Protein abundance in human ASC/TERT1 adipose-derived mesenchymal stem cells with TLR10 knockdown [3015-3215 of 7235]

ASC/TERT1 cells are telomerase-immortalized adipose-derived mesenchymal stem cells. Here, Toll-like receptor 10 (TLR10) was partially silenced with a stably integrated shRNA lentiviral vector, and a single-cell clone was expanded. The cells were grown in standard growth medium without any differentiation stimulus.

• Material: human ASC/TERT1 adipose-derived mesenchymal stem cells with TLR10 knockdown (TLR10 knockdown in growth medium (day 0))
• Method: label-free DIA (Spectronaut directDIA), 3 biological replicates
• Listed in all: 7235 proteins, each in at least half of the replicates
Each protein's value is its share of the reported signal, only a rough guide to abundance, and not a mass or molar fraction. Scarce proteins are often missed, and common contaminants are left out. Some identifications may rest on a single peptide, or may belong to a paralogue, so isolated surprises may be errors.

Rank	Gene	Share (ppm)
3015	BCO1	25
3016	CHMP7	25
3017	HIBCH	25
3018	DICER1	25
3019	DLG1	25
3020	SLIT1	25
3021	MRPS31	25
3022	CTR9	25
3023	THTPA	25
3024	VPS33A	25
3025	ZFR	25
3026	UBXN6	25
3027	PPP6R1	25
3028	RPS6KB1	25
3029	TUBGCP2	25
3030	VPS37C	25
3031	BPGM	25
3032	COQ7	24
3033	IKBKB	24
3034	FUT11	24
3035	PDCL	24
3036	LPCAT2	24
3037	SEC11A	24
3038	SCRN2	24
3039	BMP2K	24
3040	PGM2L1	24
3041	TIMM8B	24
3042	SURF6	24
3043	TM9SF1	24
3044	STK10	24
3045	TPRG1L	24
3046	TNPO2	24
3047	GNAI3	24
3048	SMAD5	24
3049	PI4KA	24
3050	CAMK1	24
3051	ACOX1	24
3052	EIF2B2	24
3053	RRM2B	24
3054	PELO	24
3055	CGGBP1	24
3056	MAP2K3	24
3057	GON7	24
3058	PSMB5	24
3059	TBCE	24
3060	TBC1D23	24
3061	PLRG1	24
3062	PPP4R3A	24
3063	DERPC	24
3064	SEC24C	24
3065	GTF2H5	24
3066	OGFR	24
3067	BPHL	24
3068	ERGIC3	24
3069	TCF12	24
3070	FUT8	24
3071	GOLPH3L	24
3072	PIN1	24
3073	C3	24
3074	LIG3	24
3075	YIF1B	24
3076	LSM5	24
3077	URM1	24
3078	CDC23	24
3079	STK39	24
3080	DCTD	24
3081	MAIP1	24
3082	SUN1	24
3083	NUDT2	24
3084	ZNF638	24
3085	DNASE1L1	24
3086	CLPTM1L	24
3087	GSTZ1	24
3088	COMMD1	24
3089	MPG	24
3090	AHCTF1	24
3091	PPP1R12C	24
3092	PKD1	24
3093	DDX41	24
3094	RPS27A	24
3095	CIC	24
3096	SEC61G	24
3097	TIMP2	24
3098	LCMT1	24
3099	PDE4DIP	24
3100	HRAS	24
3101	TCEAL2	24
3102	MINK1	24
3103	TRADD	24
3104	CSNK2A2	24
3105	UBFD1	24
3106	CDK5	24
3107	FUCA2	24
3108	RAB8A	24
3109	ADPRS	24
3110	EXOC6B	24
3111	COMMD7	24
3112	PPP2R5E	24
3113	MMAA	24
3114	SACS	24
3115	GAK	23
3116	USP47	23
3117	NR2C2AP	23
3118	POLR1G	23
3119	GABPA	23
3120	AKAP8L	23
3121	UTP18	23
3122	FCHO2	23
3123	CSPG4	23
3124	TFB1M	23
3125	RFC5	23
3126	MPHOSPH8	23
3127	RBBP5	23
3128	SLTM	23
3129	NOL6	23
3130	H1-3	23
3131	NCK1	23
3132	CDC73	23
3133	ARL6IP1	23
3134	GTPBP1	23
3135	NFIC	23
3136	SKIC8	23
3137	COL16A1	23
3138	PLEKHA2	23
3139	MRPS12	23
3140	MOV10	23
3141	HSPA1L	23
3142	TTC38	23
3143	HERC4	23
3144	XIAP	23
3145	PMF1	23
3146	TRIM65	23
3147	CDK4	23
3148	BCL2L1	23
3149	ABCA8	23
3150	DPCD	23
3151	THG1L	23
3152	TAP2	23
3153	MPV17	23
3154	POLR1H	23
3155	RILPL1	23
3156	MRPS2	23
3157	FLOT2	23
3158	SMARCA5	23
3159	CCPG1	23
3160	MTCL1	23
3161	BICD2	23
3162	SEPTIN10	23
3163	SIN3A	23
3164	NAGS	23
3165	ANO10	23
3166	PUM1	23
3167	PKN1	23
3168	LMF2	23
3169	SMAD4	23
3170	MARCKSL1	23
3171	POR	23
3172	C12orf57	23
3173	STX10	23
3174	SERPINF1	23
3175	CD63	23
3176	RRP15	23
3177	GOLIM4	23
3178	GUSB	23
3179	GEMIN5	22
3180	USP19	22
3181	PPWD1	22
3182	CARNMT1	22
3183	TGFB1I1	22
3184	RABGEF1	22
3185	SART1	22
3186	MIA2	22
3187	MYCBP2	22
3188	EPN2	22
3189	CPSF2	22
3190	CASP7	22
3191	ARAF	22
3192	PRMT3	22
3193	DERL2	22
3194	SLC25A10	22
3195	DAB2	22
3196	OVCA2	22
3197	BLOC1S3	22
3198	TFIP11	22
3199	SNX18	22
3200	ARIH1	22
3201	MEGF9	22
3202	NUMBL	22
3203	KNTC1	22
3204	ALDH16A1	22
3205	EMC7	22
3206	STK38	22
3207	CASR	22
3208	MAN1B1	22
3209	SLFN14	22
3210	DHX36	22
3211	SEH1L	22
3212	NMT2	22
3213	USP28	22
3214	GSKIP	22
3215	JPT1	22